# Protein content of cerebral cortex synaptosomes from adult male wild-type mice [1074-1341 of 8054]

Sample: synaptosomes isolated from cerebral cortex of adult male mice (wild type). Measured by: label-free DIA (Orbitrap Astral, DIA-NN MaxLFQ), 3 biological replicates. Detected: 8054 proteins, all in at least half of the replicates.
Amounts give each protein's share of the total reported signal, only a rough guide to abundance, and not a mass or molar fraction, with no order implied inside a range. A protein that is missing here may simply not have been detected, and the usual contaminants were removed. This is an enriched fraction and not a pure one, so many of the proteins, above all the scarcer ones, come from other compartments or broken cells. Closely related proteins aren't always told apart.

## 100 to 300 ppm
Acaca (Acetyl-CoA carboxylase 1) [Q5SWU9]: usual location: cytoplasm and cytosol; Acad9 (Complex I assembly factor ACAD9, mitochondrial) [Q8JZN5]: usual location: mitochondrion; Acsbg1 (Long-chain-fatty-acid--CoA ligase ACSBG1) [Q99PU5]: usual location: cytoplasm and cytoplasmic vesicle; Adk (Adenosine kinase) [P55264]: usual location: nucleus and cytoplasm; Aifm1 (Apoptosis-inducing factor 1, mitochondrial) [Q9Z0X1]: usual location: mitochondrion and cytoplasm; Akr1b10; Ank3 (Ankyrin-3) [G5E8K5]: usual location: cytoplasm and cytoskeleton; Ap1g1 (AP-1 complex subunit gamma-1) [P22892]: usual location: Golgi and cytoplasmic vesicle; Ap1m1 (AP-1 complex subunit mu-1) [P35585]: usual location: Golgi and cytoplasmic vesicle.
Ap3m2 (AP-3 complex subunit mu-2) [Q8R2R9]: usual location: Golgi and cytoplasmic vesicle membrane; Apmap (Adipocyte plasma membrane-associated protein) [Q9D7N9]: usual location: membrane; Apoe (Apolipoprotein E) [P08226]: usual location: secreted and extracellular space; Asap1 (Arf-GAP with SH3 domain, ANK repeat and PH domain-containing protein 1) [Q9QWY8]: usual location: cytoplasm and membrane; Atp13a1 (Endoplasmic reticulum transmembrane helix translocase) [Q9EPE9]: usual location: endoplasmic reticulum; Bcas1 (Breast carcinoma-amplified sequence 1 homolog) [Q80YN3]: usual location: cytoplasm; Bcat1 (Branched-chain-amino-acid aminotransferase, cytosolic) [P24288]: usual location: cytoplasm; Camk4 (Calcium/calmodulin-dependent protein kinase type IV) [P08414]: usual location: cytoplasm and nucleus; Ccdc88a (Girdin) [Q5SNZ0]: usual location: cell membrane and cytoplasm.
Cndp2 (Cytosolic non-specific dipeptidase) [Q9D1A2]: usual location: cytoplasm; Cops3 (COP9 signalosome complex subunit 3) [O88543]: usual location: cytoplasm and nucleus; Coq9 (Ubiquinone biosynthesis protein COQ9, mitochondrial) [Q8K1Z0]: usual location: mitochondrion; Crk (Adapter molecule crk) [Q64010]: usual location: cytoplasm and cell membrane; Csnk1a1 (Casein kinase I isoform alpha) [Q8BK63]: usual location: cytoplasm and cytoskeleton; Ddt (D-dopachrome decarboxylase) [O35215]: usual location: cytoplasm; Decr1 (2,4-dienoyl-CoA reductase [(3E)-enoyl-CoA-producing], mitochondrial) [Q9CQ62]: usual location: mitochondrion; Dmtn (Dematin) [Q9WV69]: usual location: cytoplasm and cytosol; Ehd1 (EH domain-containing protein 1) [Q9WVK4]: usual location: recycling endosome membrane and early endosome membrane.
Elp3 (Elongator complex protein 3) [Q9CZX0]: usual location: cytoplasm and nucleus; Epha4 (Ephrin type-A receptor 4) [Q03137]: usual location: cell membrane and cell projection; Erp29 (Endoplasmic reticulum resident protein 29) [P57759]: usual location: endoplasmic reticulum and melanosome; Etfdh (Electron transfer flavoprotein-ubiquinone oxidoreductase, mitochondrial) [Q921G7]: usual location: mitochondrion; Extl2 (Exostosin-like 2) [Q9ES89]: usual location: endoplasmic reticulum; Fbxl16 (F-box/LRR-repeat protein 16) [A2RT62]; Fgf12 (Fibroblast growth factor 12) [P61329]: usual location: nucleus; Fkbp2 (Peptidyl-prolyl cis-trans isomerase FKBP2) [P45878]: usual location: endoplasmic reticulum; Fxyd7 (FXYD domain-containing ion transport regulator 7) [P59648]: usual location: cell membrane.
Gabarapl2 (Gamma-aminobutyric acid receptor-associated protein-like 2) [P60521]: usual location: cytoplasmic vesicle and autophagosome; Gabrg2 (Gamma-aminobutyric acid receptor subunit gamma-2) [P22723]: usual location: postsynaptic cell membrane and cell membrane; Gas7 (Growth arrest-specific protein 7) [Q60780]: usual location: cytoplasm; Gcat (2-amino-3-ketobutyrate coenzyme A ligase, mitochondrial) [O88986]: usual location: mitochondrion and nucleus; Get3 (ATPase GET3) [O54984]: usual location: cytoplasm and endoplasmic reticulum; Gfus (GDP-L-fucose synthase) [P23591]; Ggt7 (Glutathione hydrolase 7) [Q99JP7]: usual location: membrane; Git1 (ARF GTPase-activating protein GIT1) [Q68FF6]: usual location: cytoplasm and presynapse; Gng7 (Guanine nucleotide-binding protein G(I)/G(S)/G(O) subunit gamma-7) [Q61016]: usual location: cell membrane.
Gnl1 (Guanine nucleotide-binding protein-like 1) [P36916]; Gpc1 (Glypican-1) [Q9QZF2]: usual location: cell membrane and endosome; Gpr158 (Metabotropic glycine receptor) [Q8C419]: usual location: cell membrane and postsynaptic cell membrane; Gprin3 (G protein-regulated inducer of neurite outgrowth 3) [Q8BWS5]; Grb2 (Growth factor receptor-bound protein 2) [Q60631]: usual location: nucleus and cytoplasm; Grin2b (Glutamate receptor ionotropic, NMDA 2B) [Q01097]: usual location: cell membrane and postsynaptic cell membrane; Grin3a (Glutamate receptor ionotropic, NMDA 3A) [A2AIR5]: usual location: cell membrane and postsynaptic cell membrane; Grm4 (Metabotropic glutamate receptor 4) [Q68EF4]: usual location: cell membrane; Gsk3b (Glycogen synthase kinase-3 beta) [Q9WV60]: usual location: cytoplasm and nucleus.
Gsta4 (Glutathione S-transferase A4) [P24472]: usual location: cytoplasm; Hadh (Hydroxyacyl-coenzyme A dehydrogenase, mitochondrial) [Q61425]: usual location: mitochondrion and nucleus; Hdhd5 (Haloacid dehalogenase-like hydrolase domain-containing 5) [Q91WM2]; Hint2 (Adenosine 5'-monophosphoramidase HINT2) [Q9D0S9]: usual location: mitochondrion; Hnrnpa0 (Heterogeneous nuclear ribonucleoprotein A0) [Q9CX86]: usual location: nucleus; Hnrnpd (Heterogeneous nuclear ribonucleoprotein D0) [Q60668]: usual location: nucleus and cytoplasm; Homer2 (Homer protein homolog 2) [Q9QWW1]: usual location: cytoplasm and cell membrane; Hsd17b12 (Very-long-chain 3-oxoacyl-CoA reductase) [O70503]: usual location: endoplasmic reticulum; Inpp4a (Inositol polyphosphate-4-phosphatase type I A) [Q9EPW0]: usual location: early endosome membrane and recycling endosome membrane.
Ipo5 (Importin-5) [Q8BKC5]: usual location: cytoplasm and nucleus; Ipo7 (Importin-7) [Q9EPL8]: usual location: cytoplasm and nucleus; Iqsec2 (IQ motif and SEC7 domain-containing protein 2) [Q5DU25]: usual location: cytoplasm; Irgm1 (Immunity-related GTPase family M protein 1) [Q60766]: usual location: Golgi and cell membrane; Itpa (Inosine triphosphate pyrophosphatase) [Q9D892]: usual location: cytoplasm; Itsn1 (Intersectin-1) [Q9Z0R4]: usual location: endomembrane system and synapse; Kbtbd11 (Kelch repeat and BTB domain-containing protein 11) [Q8BNW9]; Klc2 (Kinesin light chain 2) [O88448]: usual location: cytoplasm and cytoskeleton; Lap3 (Cytosol aminopeptidase) [Q9CPY7]: usual location: cytoplasm.
Lcmt1; Lcp1 (Plastin-2) [Q61233]: usual location: cytoplasm and cytoskeleton; Lgalsl (Galectin-related protein) [Q8VED9]; Lingo1 (Leucine-rich repeat and immunoglobulin-like domain-containing nogo receptor-interacting protein 1) [Q9D1T0]: usual location: cell membrane; Lrpprc (Leucine-rich PPR motif-containing protein, mitochondrial) [Q6PB66]: usual location: mitochondrion and nucleus; Lrrc59 (Leucine-rich repeat-containing protein 59) [Q922Q8]: usual location: microsome membrane and endoplasmic reticulum; Lrrc8a (Volume-regulated anion channel subunit LRRC8A) [Q80WG5]: usual location: cell membrane and lysosome; Mapk10 (Mitogen-activated protein kinase 10) [Q61831]: usual location: cytoplasm and membrane; Mark3 (MAP/microtubule affinity-regulating kinase 3) [Q03141]: usual location: cell membrane and cell projection.
Mras (Ras-related protein M-Ras) [O08989]: usual location: cell membrane; Mrps7 (Small ribosomal subunit protein uS7m) [Q80X85]: usual location: mitochondrion; Mthfd1l (Monofunctional C1-tetrahydrofolate synthase, mitochondrial) [Q3V3R1]: usual location: mitochondrion; Mtmr1 (Phosphatidylinositol-3-phosphate phosphatase MTMR1) [Q9Z2C4]: usual location: cell membrane and cytoplasm; Mtnd1 (NADH-ubiquinone oxidoreductase chain 1) [P03888]: usual location: mitochondrion; Myl6 (Myosin light polypeptide 6) [Q60605]; Myl6b (Myosin light chain 6B) [Q8CI43]; Naxd (ATP-dependent (S)-NAD(P)H-hydrate dehydratase) [Q9CZ42]: usual location: mitochondrion; Nt5c3a (Cytosolic 5'-nucleotidase 3A) [Q9D020]: usual location: cytoplasm.
Nt5dc3 (5'-nucleotidase domain-containing protein 3) [Q3UHB1]; Ogt (UDP-N-acetylglucosamine--peptide N-acetylglucosaminyltransferase 110 kDa subunit) [Q8CGY8]: usual location: cytoplasm and nucleus; Olfm1 (Noelin) [O88998]: usual location: secreted and synapse; Opa3 (Optic atrophy 3 protein homolog) [Q505D7]: usual location: mitochondrion; Osbpl1a (Oxysterol-binding protein-related protein 1) [Q91XL9]: usual location: late endosome; Pabpc4; Pccb (Propionyl-CoA carboxylase beta chain, mitochondrial) [Q99MN9]: usual location: mitochondrion; Pcdh1; Pclo (Protein piccolo) [Q9QYX7]: usual location: presynaptic active zone.
Pde1b (Dual specificity calcium/calmodulin-dependent 3',5'-cyclic nucleotide phosphodiesterase 1B) [Q01065]: usual location: cytoplasm and cytosol; Pde4a (3',5'-cyclic-AMP phosphodiesterase 4A) [O89084]: usual location: cytoplasm and cytosol; Pgd (6-phosphogluconate dehydrogenase, decarboxylating) [Q9DCD0]: usual location: cytoplasm; Pgp (Glycerol-3-phosphate phosphatase) [Q8CHP8]; Pip4k2c (Phosphatidylinositol 5-phosphate 4-kinase type-2 gamma) [Q91XU3]: usual location: endoplasmic reticulum and cytoplasm; Pllp (Plasmolipin) [Q9DCU2]: usual location: membrane and cell membrane; Plxna4 (Plexin-A4) [Q80UG2]: usual location: cell membrane; Ppm1h (Protein phosphatase 1H) [Q3UYC0]: usual location: nucleus and cytoplasm; Ppp1ca (Serine/threonine-protein phosphatase PP1-alpha catalytic subunit) [P62137]: usual location: cytoplasm and nucleus.
Ppp1r9b (Neurabin-2) [Q6R891]: usual location: cytoplasm and cytoskeleton; Ppp5c (Serine/threonine-protein phosphatase 5) [Q60676]: usual location: nucleus and cytoplasm; Prkca (Protein kinase C alpha type) [P20444]: usual location: cytoplasm and cell membrane; Prkce (Protein kinase C epsilon type) [P16054]: usual location: cytoplasm and cytoskeleton; Prps1 (Ribose-phosphate pyrophosphokinase 1) [Q9D7G0]; Psap (Prosaposin) [Q61207]: usual location: secreted and lysosome; Psma3 (Proteasome subunit alpha type-3) [O70435]: usual location: cytoplasm and nucleus; Psmd13 (26S proteasome non-ATPase regulatory subunit 13) [Q9WVJ2]; Psmd2 (26S proteasome non-ATPase regulatory subunit 2) [Q8VDM4].
Psmd7 (26S proteasome non-ATPase regulatory subunit 7) [P26516]; Ptges3 (Prostaglandin E synthase 3) [Q9R0Q7]: usual location: cytoplasm; Ptgfrn (Prostaglandin F2 receptor negative regulator) [Q9WV91]: usual location: endoplasmic reticulum and Golgi; Ptk2b (Protein-tyrosine kinase 2-beta) [Q9QVP9]: usual location: cytoplasm and perinuclear region; Ptpn11 (Tyrosine-protein phosphatase non-receptor type 11) [P35235]: usual location: cytoplasm; Ptprn2 (Receptor-type tyrosine-protein phosphatase N2) [P80560]: usual location: cytoplasmic vesicle and secretory vesicle membrane; Rab18 (Ras-related protein Rab-18) [P35293]: usual location: endoplasmic reticulum and Golgi; Rab21 (Ras-related protein Rab-21) [P35282]: usual location: endoplasmic reticulum and Golgi; Ranbp1 (Ran-specific GTPase-activating protein) [P34022].
Rasal1 (RasGAP-activating-like protein 1) [Q9Z268]; Rida (2-iminobutanoate/2-iminopropanoate deaminase) [P52760]: usual location: cytoplasm and nucleus; Rpl10 (Large ribosomal subunit protein uL16) [Q6ZWV3]: usual location: cytoplasm; Rpl17 (Large ribosomal subunit protein uL22) [Q9CPR4]: usual location: cytoplasm; Rpl18a (Large ribosomal subunit protein eL20) [P62717]: usual location: cytoplasm; Rpl26 (Large ribosomal subunit protein uL24) [P61255]: usual location: cytoplasm; Rpl35 (Large ribosomal subunit protein uL29) [Q6ZWV7]: usual location: cytoplasm; Rpn2 (Dolichyl-diphosphooligosaccharide--protein glycosyltransferase subunit 2) [Q9DBG6]: usual location: endoplasmic reticulum; Rps19 (Small ribosomal subunit protein eS19) [Q9CZX8]: usual location: cytoplasm and nucleus.
Rps23 (Small ribosomal subunit protein uS12) [P62267]: usual location: cytoplasm and cytosol; Rps26 (Small ribosomal subunit protein eS26) [P62855]: usual location: cytoplasm and cytosol; Rufy3 (Protein RUFY3) [Q9D394]: usual location: cytoplasm and endomembrane system; Ryr2 (Ryanodine receptor 2) [E9Q401]: usual location: sarcoplasmic reticulum membrane; Scai (Protein SCAI) [Q8C8N2]: usual location: membrane and nucleus; Sccpdh (Saccharopine dehydrogenase-like oxidoreductase) [Q8R127]; Scyl2 (SCY1-like protein 2) [Q8CFE4]: usual location: cytoplasmic vesicle and clathrin-coated vesicle; Sec23a (Protein transport protein Sec23A) [Q01405]: usual location: cytoplasmic vesicle and copii-coated vesicle membrane; Septin2 (Septin-2) [P42208]: usual location: cytoplasm and cytoskeleton.
Sh3bgrl3 (SH3 domain-binding glutamic acid-rich-like protein 3) [Q91VW3]: usual location: cytoplasm and cytosol; Slc25a1 (Tricarboxylate transport protein, mitochondrial) [Q8JZU2]: usual location: mitochondrion; Slc2a1 (Solute carrier family 2, facilitated glucose transporter member 1) [P17809]: usual location: cell membrane and photoreceptor inner segment; Slc30a9 (Proton-coupled zinc antiporter SLC30A9, mitochondrial) [Q5IRJ6]: usual location: mitochondrion and nucleus; Smap1 (Stromal membrane-associated protein 1) [Q91VZ6]: usual location: cell membrane; Sorcs2 (VPS10 domain-containing receptor SorCS2) [Q9EPR5]: usual location: cell membrane and cell projection; Spr (Sepiapterin reductase) [Q64105]: usual location: cytoplasm; St8sia3 (Alpha-N-acetylneuraminate alpha-2,8-sialyltransferase ST8SIA3) [Q64689]: usual location: Golgi; Stx7 (Syntaxin-7) [O70439]: usual location: early endosome membrane.
Syt2 (Synaptotagmin-2) [P46097]: usual location: cytoplasmic vesicle and secretory vesicle; Tfg; Timm44 (Mitochondrial import inner membrane translocase subunit TIM44) [O35857]: usual location: mitochondrion; Tomm20 (Mitochondrial import receptor subunit TOM20 homolog) [Q9DCC8]: usual location: mitochondrion; Tomm22 (Mitochondrial import receptor subunit TOM22 homolog) [Q9CPQ3]: usual location: mitochondrion; Tpp2 (Tripeptidyl-peptidase 2) [Q64514]: usual location: cytoplasm and nucleus; Trappc8; Tspan2 (Tetraspanin-2) [Q922J6]: usual location: membrane; Twf1 (Twinfilin-1) [Q91YR1]: usual location: cytoplasm and cytoskeleton.
Txnl1 (Thioredoxin-like protein 1) [Q8CDN6]: usual location: cytoplasm and nucleus; Ube2v1 (Ubiquitin-conjugating enzyme E2 variant 1) [Q9CZY3]: usual location: nucleus; Vamp1 (Vesicle-associated membrane protein 1) [Q62442]: usual location: cytoplasmic vesicle and secretory vesicle; Vcpip1 (Deubiquitinating protein VCPIP1) [Q8CDG3]: usual location: nucleus and cytoplasm; Vti1b (Vesicle transport through interaction with t-SNAREs homolog 1B) [O88384]: usual location: early endosome membrane and late endosome membrane.

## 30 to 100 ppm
Aars1 (Alanine--tRNA ligase, cytoplasmic) [Q8BGQ7]: usual location: cytoplasm and nucleus; Abhd6 (Monoacylglycerol lipase ABHD6) [Q8R2Y0]: usual location: late endosome membrane and lysosome; Acadsb (Short/branched chain specific acyl-CoA dehydrogenase, mitochondrial) [Q9DBL1]: usual location: mitochondrion; Ahcy (Adenosylhomocysteinase) [P50247]: usual location: cytoplasm and melanosome; Ahcyl2 (Putative adenosylhomocysteinase 3) [Q68FL4]: usual location: cytoplasm and microsome; Akr7a2 (Aflatoxin B1 aldehyde reductase member 2) [Q8CG76]: usual location: mitochondrion and Golgi; Ankib1 (Ankyrin repeat and IBR domain-containing protein 1) [Q6ZPS6]; Anxa7 (Annexin A7) [Q07076]; Arf6 (ADP-ribosylation factor 6) [P62331]: usual location: cytoplasm and cytosol; Arl8b (ADP-ribosylation factor-like protein 8B) [Q9CQW2]: usual location: late endosome membrane and lysosome; Armc1 (Armadillo repeat-containing protein 1) [Q9D7A8]: usual location: cytoplasm and mitochondrion; Atad3a (ATPase family AAA domain-containing protein 3A) [Q925I1]: usual location: mitochondrion; Bcr (Breakpoint cluster region protein) [Q6PAJ1]: usual location: postsynaptic density and cell projection; Cacnb2 (Voltage-dependent L-type calcium channel subunit beta-2) [Q8CC27]: usual location: cell membrane and sarcolemma; Cacng3 (Voltage-dependent calcium channel gamma-3 subunit) [Q9JJV5]: usual location: membrane; Caskin1 (Caskin-1) [Q6P9K8]: usual location: cytoplasm.
Ccny (Cyclin-Y) [Q8BGU5]: usual location: cell membrane; Cd9 (CD9 antigen) [P40240]: usual location: cell membrane and membrane; Clptm1 (Putative lipid scramblase CLPTM1) [Q8VBZ3]: usual location: membrane; Cntnap2 (Contactin-associated protein-like 2) [Q9CPW0]: usual location: membrane and cell projection; Cops4 (COP9 signalosome complex subunit 4) [O88544]: usual location: cytoplasm and nucleus; Cops7a (COP9 signalosome complex subunit 7a) [Q9CZ04]: usual location: cytoplasm and nucleus; Cpne5 (Copine-5) [Q8JZW4]: usual location: perikaryon and cell projection; Ddost (Dolichyl-diphosphooligosaccharide--protein glycosyltransferase 48 kDa subunit) [O54734]: usual location: endoplasmic reticulum; Dnajb6 (DnaJ homolog subfamily B member 6) [O54946]: usual location: cytoplasm and perinuclear region; Dtd1 (D-aminoacyl-tRNA deacylase 1) [Q9DD18]: usual location: nucleus and cytoplasm; Dync1i1 (Cytoplasmic dynein 1 intermediate chain 1) [O88485]: usual location: cytoplasm and chromosome; Eef1d (Elongation factor 1-delta) [P57776]: usual location: nucleus; Eif4a1 (Eukaryotic initiation factor 4A-I) [P60843]: usual location: cytoplasm and perinuclear region; Eif4h (Eukaryotic translation initiation factor 4H) [Q9WUK2]: usual location: cytoplasm and perinuclear region; Endod1 (Endonuclease domain-containing 1 protein) [Q8C522]: usual location: secreted; Ephb3 (Ephrin type-B receptor 3) [P54754]: usual location: cell membrane and cell projection.
Fam162a (Protein FAM162A) [Q9D6U8]: usual location: mitochondrion; Fus (RNA-binding protein FUS) [P56959]: usual location: nucleus; Gabrb2 (Gamma-aminobutyric acid receptor subunit beta-2) [P63137]: usual location: postsynaptic cell membrane and cell membrane; Gak (Cyclin-G-associated kinase) [Q99KY4]: usual location: cytoplasm and perinuclear region; Gk (Glycerol kinase) [Q64516]: usual location: mitochondrion and nucleus; Gns (N-acetylglucosamine-6-sulfatase) [Q8BFR4]: usual location: lysosome; H1-2 (Histone H1.2) [P15864]: usual location: nucleus and chromosome; Hexa (Beta-hexosaminidase subunit alpha) [P29416]: usual location: lysosome; Hspa2 (Heat shock-related 70 kDa protein 2) [P17156]: usual location: cytoplasm and cytoskeleton; Hycc2 (Hyccin 2) [Q8C729]: usual location: cytoplasm and cytosol; Inpp1 (Inositol polyphosphate 1-phosphatase) [P49442]; Kcna2 (Potassium voltage-gated channel subfamily A member 2) [P63141]: usual location: cell membrane and membrane; Kctd12 (BTB/POZ domain-containing protein KCTD12) [Q6WVG3]: usual location: presynaptic cell membrane and postsynaptic cell membrane; Kif2a (Kinesin-like protein KIF2A) [P28740]: usual location: cytoplasm and cytoskeleton; Lrrc57 (Leucine-rich repeat-containing protein 57) [Q9D1G5]: usual location: membrane; Mapk8 (Mitogen-activated protein kinase 8) [Q91Y86]: usual location: cytoplasm and nucleus.
Mars1 (Methionine--tRNA ligase, cytoplasmic) [Q68FL6]: usual location: cytoplasm and cytosol; Mblac2 (Acyl-coenzyme A thioesterase MBLAC2) [Q8BL86]: usual location: endoplasmic reticulum and cell membrane; Mff (Mitochondrial fission factor) [Q6PCP5]: usual location: mitochondrion and peroxisome; Mlf2 (Myeloid leukemia factor 2) [Q99KX1]: usual location: cytoplasm and nucleus; Mms19 (MMS19 nucleotide excision repair protein homolog) [Q9D071]: usual location: nucleus and cytoplasm; Ndrg4 (Protein NDRG4) [Q8BTG7]: usual location: cytoplasm and cytosol; Ndufb7 (NADH dehydrogenase [ubiquinone] 1 beta subcomplex subunit 7) [Q9CR61]: usual location: mitochondrion; Ngef (Ephexin-1) [Q8CHT1]: usual location: cytoplasm and membrane; Nptxr (Neuronal pentraxin receptor) [Q99J85]: usual location: membrane; Nrxn3; Ntrk2 (BDNF/NT-3 growth factors receptor) [P15209]: usual location: cell membrane and endosome membrane; Pcca (Propionyl-CoA carboxylase alpha chain, mitochondrial) [Q91ZA3]: usual location: mitochondrion; Pde1a (Dual specificity calcium/calmodulin-dependent 3',5'-cyclic nucleotide phosphodiesterase 1A) [Q61481]: usual location: cell projection and cilium; Pdk3 ([Pyruvate dehydrogenase (acetyl-transferring)] kinase isozyme 3, mitochondrial) [Q922H2]: usual location: mitochondrion; Ppfia3 (Liprin-alpha-3) [P60469]: usual location: cytoplasm and cytoplasmic vesicle; Ppm1l (Protein phosphatase 1L) [Q8BHN0]: usual location: membrane.
Prkcsh (Glucosidase 2 subunit beta) [O08795]: usual location: endoplasmic reticulum; Psmc6 (26S proteasome regulatory subunit 10B) [P62334]: usual location: cytoplasm and nucleus; Rab4b (Ras-related protein Rab-4B) [Q91ZR1]: usual location: cell membrane and early endosome membrane; Rap1a (Ras-related protein Rap-1A) [P62835]: usual location: cell membrane and cell junction; Rapgef4 (Rap guanine nucleotide exchange factor 4) [Q9EQZ6]: usual location: cytoplasm and membrane; Raph1; Rasal2; Rbbp9 (Serine hydrolase RBBP9) [O88851]; Rhot1 (Mitochondrial Rho GTPase 1) [Q8BG51]: usual location: mitochondrion; Rpl22 (Large ribosomal subunit protein eL22) [P67984]: usual location: cytoplasm; Rpl32 (Large ribosomal subunit protein eL32) [P62911]: usual location: cytoplasm; Rpl38 (Large ribosomal subunit protein eL38) [Q9JJI8]: usual location: cytoplasm; Rps17 (Small ribosomal subunit protein eS17) [P63276]: usual location: cytoplasm and nucleus; Sar1b (Small COPII coat GTPase SAR1B) [Q9CQC9]: usual location: endoplasmic reticulum and Golgi; Sbf1 (Myotubularin-related protein 5) [Q6ZPE2]: usual location: cytoplasm and perinuclear region; Selenom (Selenoprotein M) [Q8VHC3]: usual location: cytoplasm and perinuclear region.
Shank3 (SH3 and multiple ankyrin repeat domains protein 3) [Q4ACU6]: usual location: cytoplasm and synapse; Slc7a5 (Large neutral amino acids transporter small subunit 1) [Q9Z127]: usual location: apical cell membrane and cell membrane; Stam (Signal transducing adapter molecule 1) [P70297]: usual location: cytoplasm and early endosome membrane; Stk39 (STE20/SPS1-related proline-alanine-rich protein kinase) [Q9Z1W9]: usual location: cytoplasm and nucleus; Syn3 (Synapsin-3) [Q8JZP2]: usual location: cytoplasmic vesicle and secretory vesicle; Syne1 (Nesprin-1) [Q6ZWR6]: usual location: nucleus and cytoplasm; Taldo1 (Transaldolase) [Q93092]: usual location: nucleus and cytoplasm; Them4 (Acyl-coenzyme A thioesterase THEM4) [Q3UUI3]: usual location: cell membrane and cell projection; Tiam1 (Rho guanine nucleotide exchange factor TIAM1) [Q60610]: usual location: cell junction and cell membrane; Tm9sf2 (Transmembrane 9 superfamily member 2) [P58021]: usual location: endosome membrane and Golgi; Tmed7; Tmed9 (Transmembrane emp24 domain-containing protein 9) [Q99KF1]: usual location: endoplasmic reticulum and Golgi; Tmem33 (Transmembrane protein 33) [Q9CR67]: usual location: endoplasmic reticulum and melanosome; Tmx2 (Thioredoxin-related transmembrane protein 2) [Q9D710]: usual location: endoplasmic reticulum and mitochondrion; Tnik (Traf2 and NCK-interacting protein kinase) [P83510]: usual location: nucleus and cytoplasm; Tom1 (Target of Myb1 membrane trafficking protein) [O88746]: usual location: cytoplasm and endosome membrane.
Ttc7b (Tetratricopeptide repeat protein 7B) [E9Q6P5]: usual location: cytoplasm and cytosol; Vps11 (Vacuolar protein sorting-associated protein 11 homolog) [Q91W86]: usual location: late endosome membrane and lysosome; Vps18 (Vacuolar protein sorting-associated protein 18 homolog) [Q8R307]: usual location: late endosome membrane and lysosome; Wasl (Actin nucleation-promoting factor WASL) [Q91YD9]: usual location: cytoplasm and cytoskeleton; Wfs1 (Wolframin) [P56695]: usual location: endoplasmic reticulum and cytoplasmic vesicle.